== Cationic metabolites in plasma of control male C57BL/6J mice ==

Blood plasma was collected from 11-week-old male C57BL/6J mice kept without any atrophy-inducing treatment. Small polar metabolites were extracted with methanol and chloroform, ultrafiltered, and measured by capillary electrophoresis–time-of-flight mass spectrometry in positive ion mode. This mode detects cations such as amino acids, amines and quaternary ammonium compounds.

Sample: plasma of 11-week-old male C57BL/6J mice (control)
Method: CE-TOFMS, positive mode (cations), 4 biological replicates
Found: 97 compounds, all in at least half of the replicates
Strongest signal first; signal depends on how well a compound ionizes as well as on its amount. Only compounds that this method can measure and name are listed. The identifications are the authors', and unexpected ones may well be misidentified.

Molecule,Seen in
Glutamine,4/4
Valine,4/4
Leucine,4/4
Alanine,4/4
Lysine,4/4
Isoleucine,4/4
Creatine,4/4
Glycine,4/4
Arginine,4/4
Threonine,4/4
Proline,4/4
Betaine,4/4
Phenylalanine,4/4
Tyrosine,4/4
Tryptophan,4/4
Histidine,4/4
Serine,4/4
Carnitine,4/4
Taurine,4/4
Methionine,4/4
Choline,4/4
Citrulline,4/4
O-Acetylcarnitine,4/4
Ornithine,4/4
Stachydrine,4/4
Cystine,4/4
Glutamic acid,4/4
Hydroxyproline,4/4
Asparagine,4/4
Creatinine,4/4
3-Methylhistidine,4/4
Glutathione disulfide,4/4
Cysteine-glutathione disulfide,4/4
Pipecolic acid,4/4
2-Aminobutyric acid,4/4
Dimethylglycine,4/4
Trimethylamine N-oxide,4/4
N5-Ethylglutamine,4/4
Methionine sulfoxide,4/4
2-Aminoadipic acid,4/4
gamma-Butyrobetaine,4/4
Aspartic acid,4/4
Sarcosine,4/4
Trigonelline,4/4
Nicotinamide,4/4
Glycerophosphocholine,4/4
Hypotaurine,4/4
Phosphorylcholine,4/4
5-Hydroxylysine,4/4
Guanidoacetic acid,4/4
ADMA,3/4
Thiazolidine-4-carboxylic acid,4/4
Cytidine,4/4
Kynurenine,4/4
beta-Alanine,4/4
Cystathionine,4/4
N6-Acetyllysine,4/4
Thiamine,4/4
N-Acetylglucosamine,4/4
1-Methylnicotinamide,4/4
Tyramine,4/4
Deoxycytidine,4/4
4-Guanidinobutyric acid,4/4
N-Methylglutamic acid,4/4
S-Methylmethionine,4/4
Cysteine,4/4
N-Methylproline,4/4
Carboxymethyllysine,4/4
Carnosine,4/4
Hexylamine,4/4
Ectoine,4/4
Putrescine,4/4
"2,6-Diaminoheptanedioic acid",4/4
N8-Acetylspermidine,4/4
Homocarnosine,4/4
Guanidinosuccinic acid,4/4
Ophthalmic acid,4/4
GABA,4/4
N-Acetylhistidine,4/4
Gly-Leu,4/4
Imidazole lactic acid,4/4
3-Methylaspartic acid,4/4
Histamine,4/4
Urocanic acid,4/4
Diethanolamine,4/4
N-Methylarginine,4/4
Mannosamine or Galactosamine or Glucosamine,4/4
SDMA,4/4
Thiamine phosphate,4/4
Argininosuccinic acid,4/4
1-Methylhistamine,4/4
Serotonin,4/4
Betonicine,3/4
1-Methyladenosine,4/4
3-Aminobutyric acid,3/4
Cytosine,4/4
S-Adenosylmethionine,4/4

Free amino acids dominate the list, led by glutamine, the branched-chain amino acids and alanine, as expected for plasma. Creatine, betaine and carnitine are also prominent. The hexosamine signal cannot be assigned to a single isomer and may be mannosamine, galactosamine or glucosamine.